**Pancreatic progenitor cell differentiation and proliferation factor (PPDPF), Homo sapiens [Q9H3Y8]**

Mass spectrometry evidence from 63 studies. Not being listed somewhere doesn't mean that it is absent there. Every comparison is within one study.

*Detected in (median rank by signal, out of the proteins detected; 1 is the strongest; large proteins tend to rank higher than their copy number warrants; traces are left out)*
  HMC3 cells  rank 2600 of 8100 (2 studies, 1300 to 3900)
  MCF-7 cells  rank 2700 of 4600 (7 studies, 850 to 4000)
  SK-MEL-239 cells  rank 2800 of 4700 (1 study)
  endothelial colony forming cells  rank 3800 of 8300 (1 study)
  NBL-S cells  rank 2600 of 3900 (1 study)
  MV4-11 cells  rank 3700 of 7400 (1 study)
  iPSC-derived cardiomyocytes  rank 4000 of 8600 (2 studies, 2900 to 5100)
  LM3 cells  rank 3200 of 5300 (1 study)
  MD55A3 cells  rank 3900 of 7700 (1 study)
  induced pluripotent stem cells  rank 4000 of 7900 (4 studies, 2700 to 4600)
  2-cell embryo  rank 3500 of 6100 (1 study)
  colon organoids  rank 4100 of 7500 (1 study)
  HCT116 cells  rank 4300 of 8300 (1 study)
  Huh7 cells  rank 4400 of 8500 (2 studies, 2700 to 6100)
  neurons  rank 3700 of 5800 (1 study)
  iPSC-derived macrophages  rank 4700 of 9100 (1 study)
  double-positive cells  rank 3900 of 5800 (1 study)
  SW480 cells  rank 4900 of 8800 (2 studies, 3800 to 6100)
  SH-SY5Y cells  rank 4000 of 5700 (3 studies, 1600 to 5000)
  MIA PaCa-2 cells  rank 4900 of 8600 (1 study)
  MCF7 and T47D cells  rank 4700 of 7400 (1 study)
  MCF10A cells  rank 4800 of 7800 (2 studies, 3400 to 6300)
  HEK293 cells  rank 4800 of 7700 (1 study)
  SW1463 cells  rank 5100 of 8600 (1 study)
  lymphoma cell lines  rank 5700 of 9100 (1 study)
  cardiac endothelial cells  rank 5500 of 8400 (1 study)
  PANC-1 cells  rank 5500 of 8200 (2 studies, 5400 to 5700)
  HT-29 cells  rank 6000 of 9400 (2 studies, 5600 to 6500)
  blood outgrowth endothelial cells  rank 5800 of 8300 (1 study)
  lung endothelial cells  rank 5900 of 8500 (1 study)
  aortic endothelial cells  rank 6000 of 8600 (1 study)
  colorectal tumor  rank 6900 of 10000 (1 study)

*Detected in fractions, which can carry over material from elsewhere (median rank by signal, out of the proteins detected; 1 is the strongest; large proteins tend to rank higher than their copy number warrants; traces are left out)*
  MDA-MB-231 cells, membranes  rank 870 of 4300 (1 study)

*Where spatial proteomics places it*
  mitochondrion  NCI-H2009 cells
  nucleus  HEK293 cells

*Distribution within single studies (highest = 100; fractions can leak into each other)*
  MCF7 cells 100, LCC2 cells 96, HCC70 cells 46, HCC1187 cells 39, down to SK-BR-3 cells 13
  RPMI-8402 cells 100, NALM-16 cells 65, TALL-104 cells 64, MHH-CALL-4 cells 62, down to HPB-ALL cells 8

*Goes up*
  human HEK293 Flp-In T-REx cells expressing PSMA4-miniTurbo | MG132 (20 µM, 4 h) vs untreated | 6.1x (n=4)
  human HEK293T cells | chronic heat stress 39 °C for 1 day vs 37 °C, wild type | 2.1x (n=3)
  human HEK293T cells | chronic heat stress 39 °C for 4 days vs 37 °C, wild type | 3.2x (n=3)
  human IMR90 lung fibroblasts | 8 uM Bortezomib (4 h) vs untreated, proliferative cells | 2.1x (n=4)
  human IMR90 lung fibroblasts | 8 uM Bortezomib (4 h) vs untreated, senescent cells | 2x (n=4)
  human induced pluripotent stem cells 201B7 vs human dermal fibroblasts HDF1388 in culture | iPSC 201B7 vs parental dermal fibroblasts | 3.1x (n=3)
  human Ff-I01 iPSCs differentiated into hepatocyte-like cells in 2D culture | day 4 of differentiation vs day 0 iPSCs | 2.6x (n=2)
  human Ff-I01 iPSCs differentiated into hepatocyte-like cells in 2D culture | day 7 of differentiation vs day 0 iPSCs | 4x (n=3)
  human Ff-I01 iPSCs differentiated into hepatocyte-like cells in 2D culture | day 9 of differentiation vs day 0 iPSCs | 3.8x (n=3)
  human Ff-I01 iPSCs differentiated into hepatocyte-like cells in 2D culture | day 11 of differentiation vs day 0 iPSCs | 3.7x (n=3); this study has 2 more such comparisons
  human PaTu-8988T pancreatic cancer cells | 5 uM brequinar (24 h) vs DMSO | 1.4x (n=3)
  human U2OS cells | EL133 vs Bardoxolone | 1.9x (n=4)

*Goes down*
  human DU145 prostate cancer cells | menadione vs untreated | 1.6x (n=4)
  human HEK293T cells | MG132 vs DMSO in complete medium | 1.9x (n=4)
  human HEK293T cells | MLN4924 vs DMSO in complete medium | 1.7x (n=4)
  human HEK293T cells | MLN4924 vs DMSO in cysteine-free medium | 1.7x (n=4)
  human HFFF-TERT fibroblasts | vaccinia virus 8 h vs 18 h mock | 2.3x (n=3)
  human HFFF-TERT fibroblasts | vaccinia virus 12 h vs 18 h mock | 3.4x (n=3)
  human HFFF-TERT fibroblasts | vaccinia virus 18 h vs 18 h mock | 4.4x (n=3)
  human HFFF-TERT fibroblasts | vaccinia virus vs mock, both with AraC for 6 h | 2.1x (n=3)
  human HMC3 microglial cells | narciclasine (24 h) vs DMSO | 2.1x (n=3)
  human Huh7 hepatoma cells | 10 mM FAC with copper vs untreated | 1.7x (n=4)
  proliferative early-passage human IMR90 lung fibroblasts | Inflachromene (5 days) vs untreated | quantified only in untreated (n=3)
  induced hepatocytes differentiated from human iPSCs in culture vs human induced pluripotent stem cells | induced hepatocytes vs iPSCs, both control | 2x (n=5)
  human iPSC-derived macrophages (KOLF2 line) differentiated in culture | LPS (24 h) vs unstimulated | 2.2x (n=3)
  human LX-2 hepatic stellate cell line lysates | TGF-β1 vs untreated | 2.2x (n=6)
  human MCF7 breast cancer cells | STARD7 shRNA knockdown vs control shRNA | 1.8x (n=3)
  human MCF7 breast cancer cells | tamoxifen-resistant (TAMR) vs parental, both serum-starved and unstimulated | 1.9x (n=3)
  human MDA-MB-231 breast cancer cells | WEHI-092 (10 µM, 24 h) vs DMSO | 1.6x (n=5)
  human MDA-MB-231 breast cancer cells | WEHI-092 (24 h) vs DMSO | 1.6x (n=5)
  human NCI-H660 cells | compound T (48 h) vs DMSO | 2.3x (n=3)
  hSYN1::dTomato-positive cells FACS-sorted from telencephalic organoids grown from human H9 dual reporter stem cells | day 120 vs day 40 in hSYN1::dTomato+ neurons | 1.5x (n=3)
  human PANC-1 pancreatic cancer cells | PRLX-93936 (500 nM, 10 h) vs DMSO | 1.6x (n=3)
  human PC-3 prostate cancer cells | β-boswellic acid (50 µM, 48 h) vs untreated | 2x (n=3)
  human SH-SY5Y neuroblastoma cells | retinoic acid then retinoic acid plus TPA in 10% FBS for 6 days vs undifferentiated | 1.5x (n=3)
  human SW1222 colorectal cancer cells | hypoxia vs normoxia, both at pH 7.4 | 2.3x (n=3)
  human SW620 colorectal adenocarcinoma cells vs human SW480 colorectal adenocarcinoma cells | SW620 vs SW480 cells | 2.1x (n=3)
  primary human umbilical vein endothelial cells (HUVEC) | 1 mM glyoxal (48 h) vs untreated | 1.6x (n=4)

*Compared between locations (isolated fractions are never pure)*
  Homo sapiens CD4+ T cells | membrane/organelle fraction vs cytosol, resting cells | 3.3x higher (n=3)
  Homo sapiens | hiPS cells vs HEK293 cells, both carrying inducible KRAB-dCas9 | 3.8x higher (n=3)